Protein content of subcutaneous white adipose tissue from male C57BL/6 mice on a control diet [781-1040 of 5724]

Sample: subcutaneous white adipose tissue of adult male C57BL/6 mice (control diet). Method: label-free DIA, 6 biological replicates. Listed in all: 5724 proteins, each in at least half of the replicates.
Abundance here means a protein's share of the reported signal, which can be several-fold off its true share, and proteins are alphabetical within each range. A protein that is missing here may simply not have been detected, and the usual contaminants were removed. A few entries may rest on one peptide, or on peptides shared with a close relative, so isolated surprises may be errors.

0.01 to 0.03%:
* Isobutyryl-CoA dehydrogenase, mitochondrial (Acad8) [Q9D7B6]
* Short/branched chain specific acyl-CoA dehydrogenase, mitochondrial (Acadsb) [Q9DBL1]
* Acyl-coenzyme A thioesterase 1 (Acot1) [O55137]
* Acyl-coenzyme A thioesterase 9, mitochondrial (Acot9) [Q9R0X4]
* Beta-centractin (Actr1b) [Q8R5C5]
* Acylphosphatase-2 (Acyp2) [P56375]
* Afamin (Afm) [O89020]
* Angiotensinogen (Agt) [P11859]
* Apoptosis-inducing factor 1, mitochondrial (Aifm1) [Q9Z0X1]
* Ferroptosis suppressor protein 1 (Aifm2) [Q8BUE4]
* Aminopeptidase N (Anpep) [P97449]
* Annexin A7 (Anxa7) [Q07076]
* AP-1 complex subunit mu-1 (Ap1m1) [P35585]
* AP-2 complex subunit alpha-1 (Ap2a1) [P17426]
* AP-2 complex subunit sigma (Ap2s1) [P62743]
* ADP-ribosylation factor 4 (Arf4) [P61750]
* Rho guanine nucleotide exchange factor 7 (Arhgef7) [Q9ES28]
* AT-rich interactive domain-containing protein 1A (Arid1a) [A2BH40]
* Actin-related protein 2/3 complex subunit 2 (Arpc2) [Q9CVB6]
* Ecto-ADP-ribosyltransferase 3 (Art3) [Q8R2G4]
* Asparagine synthetase [glutamine-hydrolyzing] (Asns) [Q61024]
* Outer mitochondrial transmembrane helix translocase (Atad1) [Q9D5T0]
* Atlastin-3 (Atl3) [Q91YH5]
* Sodium/potassium-transporting ATPase subunit alpha-1 (Atp1a1) [Q8VDN2]
* Sarcoplasmic/endoplasmic reticulum calcium ATPase 3 (Atp2a3) [Q64518]
* Plasma membrane calcium-transporting ATPase 4 (Atp2b4) [Q6Q477]
* ATP synthase peripheral stalk subunit F6, mitochondrial (Atp5pf) [P97450]
* Attractin (Atrn) [Q9WU60]
* Zinc-alpha-2-glycoprotein (Azgp1) [Q64726]
* Bisphosphoglycerate mutase (Bpgm) [P15327]
* 3'(2'),5'-bisphosphate nucleotidase 1 (Bpnt1) [Q9Z0S1]
* Complement C1q subcomponent subunit B (C1qb) [P14106]
* Complement component C8 alpha chain (C8a) [Q8K182]
* Complement component C8 gamma chain (C8g) [Q8VCG4]
* Calumenin (Calu) [O35887]
* Calnexin (Canx) [P35564]
* Macrophage-capping protein (Capg) [P24452]
* Calpain-1 catalytic subunit (Capn1) [O35350]
* T-complex protein 1 subunit beta (Cct2) [P80314]
* T-complex protein 1 subunit eta (Cct7) [P80313]
* ADP-ribosyl cyclase/cyclic ADP-ribose hydrolase 1 (Cd38) [P56528]
* Macrosialin (Cd68) [P31996]
* Choline/ethanolaminephosphotransferase 1 (Cept1) [Q8BGS7]
* Complement factor H (Cfh) [P06909]
* Cofilin-2 (Cfl2) [P45591]
* Choline dehydrogenase, mitochondrial (Chdh) [Q8BJ64]
* CCHC-type zinc finger nucleic acid binding protein (Cnbp) [P53996]
* Protein canopy homolog 2 (Cnpy2) [Q9QXT0]
* Collagen alpha-1(XVI) chain (Col16a1) [Q8BLX7]
* Collagen alpha-1(IV) chain (Col4a1) [P02463]
* Collagen alpha-3(IV) chain (Col4a3) [Q9QZS0]
* Collagen alpha-1(VI) chain (Col6a1) [Q04857]
* Coronin-1C (Coro1c) [Q9WUM4]
* Cytochrome c oxidase subunit 7A2, mitochondrial (Cox7a2) [P48771]
* Carboxypeptidase N subunit 2 (Cpn2) [Q9DBB9]
* Copine-3 (Cpne3) [Q8BT60]
* Carboxypeptidase Q (Cpq) [Q9WVJ3]
* Cysteine-rich protein 2 (Crip2) [Q9DCT8]
* Exportin-2 (Cse1l) [Q9ERK4]
* Src substrate cortactin (Cttn) [Q60598]
* Cytoplasmic FMR1-interacting protein 1 (Cyfip1) [Q7TMB8]
* Disabled homolog 2 (Dab2) [P98078]
* Lipoamide acyltransferase component of branched-chain alpha-keto acid dehydrogenase complex, mitochondrial (Dbt) [P53395]
* Dehydrogenase/reductase SDR family member 7 (Dhrs7) [Q9CXR1]
* Dynamin-1-like protein (Dnm1l) [Q8K1M6]
* Dual specificity protein phosphatase 3 (Dusp3) [Q9D7X3]
* Eukaryotic translation initiation factor 2 subunit 1 (Eif2s1) [Q6ZWX6]
* Eukaryotic translation initiation factor 3 subunit C (Eif3c) [Q8R1B4]
* Eukaryotic translation initiation factor 3 subunit G (Eif3g) [Q9Z1D1]
* Eukaryotic translation initiation factor 4H (Eif4h) [Q9WUK2]
* ELAV-like protein 1 (Elavl1) [P70372]
* Beta-enolase (Eno3) [P21550]
* Epoxide hydrolase 1 (Ephx1) [Q9D379]
* Eosinophil peroxidase (Epx) [P49290]
* Endoplasmic reticulum aminopeptidase 1 (Erap1) [Q9EQH2]
* Ferrochelatase, mitochondrial (Fech) [P22315]
* Flap endonuclease 1 (Fen1) [P39749]
* Fermitin family homolog 2 (Fermt2) [Q8CIB5]
* Fumarate hydratase, mitochondrial (Fh) [P97807]
* Peptidyl-prolyl cis-trans isomerase FKBP3 (Fkbp3) [Q62446]
* Filamin-B (Flnb) [Q80X90]
* Filamin-C (Flnc) [Q8VHX6]
* Flotillin-1 (Flot1) [O08917]
* Galactokinase (Galk1) [Q9R0N0]
* Galactose mutarotase (Galm) [Q8K157]
* Glutaryl-CoA dehydrogenase, mitochondrial (Gcdh) [Q60759]
* Beta-galactosidase (Glb1) [P23780]
* Glutaredoxin-related protein 5, mitochondrial (Glrx5) [Q80Y14]
* Glia maturation factor beta (Gmfb) [Q9CQI3]
* Mannose-1-phosphate guanylyltransferase catalytic subunit beta (Gmppb) [Q8BTZ7]
* Guanine nucleotide-binding protein subunit alpha-11 (Gna11) [P21278]
* Guanine nucleotide-binding protein G(i) subunit alpha-1 (Gnai1) [B2RSH2]
* Guanine nucleotide-binding protein G(q) subunit alpha (Gnaq) [P21279]
* Golgi SNAP receptor complex member 1 (Gosr1) [O88630]
* Aspartate aminotransferase, cytoplasmic (Got1) [P05201]
* Glycerol-3-phosphate dehydrogenase 1-like protein (Gpd1l) [Q3ULJ0]
* Phosphatidylinositol-glycan-specific phospholipase D (Gpld1) [O70362]
* Glutathione reductase, mitochondrial (Gsr) [P47791]
* Glutathione S-transferase A4 (Gsta4) [P24472]
* Glutathione S-transferase Mu 5 (Gstm5) [P48774]
* Histone H1.0 (H1-0) [P10922]
* Hexokinase-1 (Hk1) [P17710]
* Hexokinase-2 (Hk2) [O08528]
* Heterogeneous nuclear ribonucleoprotein M (Hnrnpm) [Q9D0E1]
* Heterogeneous nuclear ribonucleoprotein U-like protein 2 (Hnrnpul2) [Q00PI9]
* Hypoxanthine-guanine phosphoribosyltransferase (Hprt1) [P00493]
* (3R)-3-hydroxyacyl-CoA dehydrogenase (Hsd17b8) [P50171]
* Hydroxysteroid dehydrogenase-like protein 2 (Hsdl2) [Q2TPA8]
* Heat shock 70 kDa protein 12A (Hspa12a) [Q8K0U4]
* Heat shock 70 kDa protein 12B (Hspa12b) [Q9CZJ2]
* Heat shock protein beta-8 (Hspb8) [Q9JK92]
* Insulin-degrading enzyme (Ide) [Q9JHR7]
* Immunoglobulin kappa chain variable 6-17 (Igkv6-17) [P01633]
* Ubiquitin-like protein ISG15 (Isg15) [Q64339]
* Isochorismatase domain-containing protein 2A (Isoc2a) [P85094]
* Integrin beta-1 (Itgb1) [P09055]
* Far upstream element-binding protein 2 (Khsrp) [Q3U0V1]
* Importin subunit beta-1 (Kpnb1) [P70168]
* Trans-L-3-hydroxyproline dehydratase (L3hypdh) [Q9CXA2]
* Laminin subunit alpha-4 (Lama4) [P97927]
* Laminin subunit beta-2 (Lamb2) [Q61292]
* Lysosome-associated membrane glycoprotein 1 (Lamp1) [P11438]
* Ragulator complex protein LAMTOR4 (Lamtor4) [Q8CF66]
* Galectin-12 (Lgals12) [Q91VD1]
* Acyl-CoA:lysophosphatidylglycerol acyltransferase 1 (Lpgat1) [Q91YX5]
* Lipoprotein lipase (Lpl) [P11152]
* Prolow-density lipoprotein receptor-related protein 1 (Lrp1) [Q91ZX7]
* Leucine-rich repeat-containing protein 59 (Lrrc59) [Q922Q8]
* Amine oxidase [flavin-containing] A (Maoa) [Q64133]
* Methionine adenosyltransferase 2 subunit beta (Mat2b) [Q99LB6]
* Misshapen-like kinase 1 (Mink1) [Q9JM52]
* Mitochondrial peptide methionine sulfoxide reductase (Msra) [Q9D6Y7]
* S-methyl-5'-thioadenosine phosphorylase (Mtap) [Q9CQ65]
* Major urinary protein 20 (Mup20) [Q5FW60]
* Myeloid-associated differentiation marker (Myadm) [O35682]
* Myosin light chain 1/3, skeletal muscle isoform (Myl1) [P05977]
* Alpha-N-acetylgalactosaminidase (Naga) [Q9QWR8]
* Alpha-soluble NSF attachment protein (Napa) [Q9DB05]
* Asparagine--tRNA ligase, cytoplasmic (Nars1) [Q8BP47]
* Nucleolin (Ncl) [P09405]
* NADH dehydrogenase [ubiquinone] 1 alpha subcomplex subunit 10, mitochondrial (Ndufa10) [Q99LC3]
* NADH dehydrogenase [ubiquinone] 1 alpha subcomplex subunit 12 (Ndufa12) [Q7TMF3]
* NADH dehydrogenase [ubiquinone] 1 beta subcomplex subunit 11, mitochondrial (Ndufb11) [O09111]
* NADH dehydrogenase [ubiquinone] 1 beta subcomplex subunit 4 (Ndufb4) [Q9CQC7]
* NADH dehydrogenase [ubiquinone] 1 beta subcomplex subunit 6 (Ndufb6) [Q3UIU2]
* NADH dehydrogenase [ubiquinone] 1 beta subcomplex subunit 9 (Ndufb9) [Q9CQJ8]
* NADH dehydrogenase [ubiquinone] iron-sulfur protein 3, mitochondrial (Ndufs3) [Q9DCT2]
* NADH dehydrogenase [ubiquinone] iron-sulfur protein 8, mitochondrial (Ndufs8) [Q8K3J1]
* Protein NipSnap homolog 2 (Nipsnap2) [O55126]
* Omega-amidase NIT2 (Nit2) [Q9JHW2]
* NPC intracellular cholesterol transporter 2 (Npc2) [Q9Z0J0]
* Neuroplastin (Nptn) [P97300]
* Nucleobindin-1 (Nucb1) [Q02819]
* Peroxisomal coenzyme A diphosphatase NUDT7 (Nudt7) [Q99P30]
* 5-oxoprolinase (Oplah) [Q8K010]
* Ubiquitin thioesterase OTUB1 (Otub1) [Q7TQI3]
* Succinyl-CoA:3-ketoacid coenzyme A transferase 1, mitochondrial (Oxct1) [Q9D0K2]
* Ig heavy chain V region AC38 205.12 (P06330)
* Proliferation-associated protein 2G4 (Pa2g4) [P50580]
* Serine/threonine-protein kinase PAK 2 (Pak2) [Q8CIN4]
* Prenylcysteine oxidase 1 (Pcyox1) [Q9CQF9]
* Programmed cell death 6-interacting protein (Pdcd6ip) [Q9WU78]
* Pyruvate dehydrogenase protein X component, mitochondrial (Pdhx) [Q8BKZ9]
* PDZ and LIM domain protein 1 (Pdlim1) [O70400]
* Pyridoxal kinase (Pdxk) [Q8K183]
* Membrane-associated progesterone receptor component 2 (Pgrmc2) [Q80UU9]
* Prohibitin 1 (Phb1) [P67778]
* Phytanoyl-CoA hydroxylase-interacting protein (Phyhip) [Q8K0S0]
* Phosphatidylinositol-binding clathrin assembly protein (Picalm) [Q7M6Y3]
* Phosphatidylinositol transfer protein beta isoform (Pitpnb) [P53811]
* 1-phosphatidylinositol 4,5-bisphosphate phosphodiesterase delta-1 (Plcd1) [Q8R3B1]
* Phospholipid phosphatase 3 (Plpp3) [Q99JY8]
* Plastin-3 (Pls3) [Q99K51]
* Phospholipid transfer protein (Pltp) [P55065]
* Phosphomannomutase 2 (Pmm2) [Q9Z2M7]
* Serine/threonine-protein phosphatase PP1-gamma catalytic subunit (Ppp1cc) [P63087]
* Protein phosphatase 1 regulatory subunit 21 (Ppp1r21) [Q3TDD9]
* Preferentially expressed antigen in melanoma-like protein 7 (Pramel7) [Q810Y8]
* Prolyl endopeptidase (Prep) [Q9QUR6]
* Periaxin (Prx) [O55103]
* Peroxiredoxin-like 2A (Prxl2a) [Q9CYH2]
* Proteasome subunit beta type-10 (Psmb10) [O35955]
* Proteasome subunit beta type-3 (Psmb3) [Q9R1P1]
* Proteasome subunit beta type-4 (Psmb4) [P99026]
* Proteasome subunit beta type-8 (Psmb8) [P28063]
* 26S proteasome regulatory subunit 6A (Psmc3) [O88685]
* 26S proteasome regulatory subunit 10B (Psmc6) [P62334]
* 26S proteasome non-ATPase regulatory subunit 11 (Psmd11) [Q8BG32]
* 26S proteasome non-ATPase regulatory subunit 13 (Psmd13) [Q9WVJ2]
* 26S proteasome non-ATPase regulatory subunit 14 (Psmd14) [O35593]
* 26S proteasome non-ATPase regulatory subunit 8 (Psmd8) [Q9CX56]
* Proline-serine-threonine phosphatase-interacting protein 1 (Pstpip1) [P97814]
* Polypyrimidine tract-binding protein 1 (Ptbp1) [P17225]
* Transcriptional activator protein Pur-alpha (Pura) [P42669]
* Glycogen phosphorylase, liver form (Pygl) [Q9ET01]
* Ras-related protein Rab-3D (Rab3d) [P35276]
* UV excision repair protein RAD23 homolog B (Rad23b) [P54728]
* Serine hydrolase RBBP9 (Rbbp9) [O88851]
* Resistin (Retn) [Q99P87]
* Large ribosomal subunit protein uL16 (Rpl10) [Q6ZWV3]
* Large ribosomal subunit protein uL22 (Rpl17) [Q9CPR4]
* Large ribosomal subunit protein eL24 (Rpl24) [Q8BP67]
* Large ribosomal subunit protein eL31 (Rpl31) [P62900]
* Large ribosomal subunit protein uL29 (Rpl35) [Q6ZWV7]
* Large ribosomal subunit protein eL33 (Rpl35a) [O55142]
* Large ribosomal subunit protein eL8 (Rpl7a) [P12970]
* Small ribosomal subunit protein eS24 (Rps24) [P62849]
* Small ribosomal subunit protein eS27-like (Rps27l) [Q6ZWY3]
* Small ribosomal subunit protein uS7 (Rps5) [P97461]
* Protein S100-A11 (S100a11) [P50543]
* Acyl-CoA desaturase 1 (Scd1) [P13516]
* Protein transport protein Sec23A (Sec23a) [Q01405]
* Septin-7 (Septin7) [O55131]
* Serine protease inhibitor A3N (Serpina3n) [Q91WP6]
* Leukocyte elastase inhibitor A (Serpinb1a) [Q9D154]
* Plasma protease C1 inhibitor (Serping1) [P97290]
* Splicing factor, proline- and glutamine-rich (Sfpq) [Q8VIJ6]
* Small glutamine-rich tetratricopeptide repeat-containing protein alpha (Sgta) [Q8BJU0]
* SH3 domain-binding glutamic acid-rich-like protein 3 (Sh3bgrl3) [Q91VW3]
* Mitochondrial carnitine/acylcarnitine carrier protein (Slc25a20) [Q9Z2Z6]
* Solute carrier family 2, facilitated glucose transporter member 4 (Slc2a4) [P14142]
* Amino acid transporter heavy chain SLC3A2 (Slc3a2) [P10852]
* Extracellular superoxide dismutase [Cu-Zn] (Sod3) [O09164]
* Cytospin-A (Specc1l) [Q2KN98]
* Serine/arginine-rich splicing factor 3 (Srsf3) [P84104]
* Metalloreductase STEAP3 (Steap3) [Q8CI59]
* Stress-induced-phosphoprotein 1 (Stip1) [Q60864]
* Stomatin (Stom) [P54116]
* Dolichyl-diphosphooligosaccharide--protein glycosyltransferase subunit STT3B (Stt3b) [Q3TDQ1]
* Syntaxin-12 (Stx12) [Q9ER00]
* Syntaxin-7 (Stx7) [O70439]
* Seminal vesicle secretory protein 3A (Svs3a) [F2Z472]
* Seminal vesicle secretory protein 4 (Svs4) [P18419]
* Seminal vesicle secretory protein 5 (Svs5) [P30933]
* Synaptophysin-like protein 1 (Sypl1) [O09117]
* Transgelin (Tagln) [P37804]
* TAR DNA-binding protein 43 (Tardbp) [Q921F2]
* Threonine--tRNA ligase 1, cytoplasmic (Tars1) [Q9D0R2]
* Tubulin-folding cofactor B (Tbcb) [Q9D1E6]
* T-complex protein 1 subunit alpha (Tcp1) [P11983]
* Thrombospondin-4 (Thbs4) [Q9Z1T2]
* Transketolase-like protein 2 (Tktl2) [Q9D4D4]
* Transmembrane protein 14C (Tmem14c) [Q9CQN6]
* Tripeptidyl-peptidase 1 (Tpp1) [O89023]
* TSC22 domain family protein 3 (Tsc22d3) [Q9Z2S7]
* Thioredoxin domain-containing protein 5 (Txndc5) [Q91W90]
* Thioredoxin-like protein 1 (Txnl1) [Q8CDN6]
* UDP-N-acetylhexosamine pyrophosphorylase-like protein 1 (Uap1l1) [Q3TW96]
* Ubiquitin-conjugating enzyme E2 D2 (Ube2d2) [P62838]
* SUMO-conjugating enzyme UBC9 (Ube2i) [P63280]
* Ubiquitin-conjugating enzyme E2 K (Ube2k) [P61087]
* NEDD8-conjugating enzyme Ubc12 (Ube2m) [P61082]
* UDP-glucose:glycoprotein glucosyltransferase 1 (Uggt1) [Q6P5E4]
* Cytochrome b-c1 complex subunit 8 (Uqcrq) [Q9CQ69]
* Ubiquitin carboxyl-terminal hydrolase 14 (Usp14) [Q9JMA1]
* Vesicle-associated membrane protein-associated protein A (Vapa) [Q9WV55]
* Vesicle-associated membrane protein-associated protein B (Vapb) [Q9QY76]
* Vacuolar protein sorting-associated protein 26B (Vps26b) [Q8C0E2]
* Tyrosine-protein kinase Yes (Yes1) [Q04736]
* Zyxin (Zyx) [Q62523]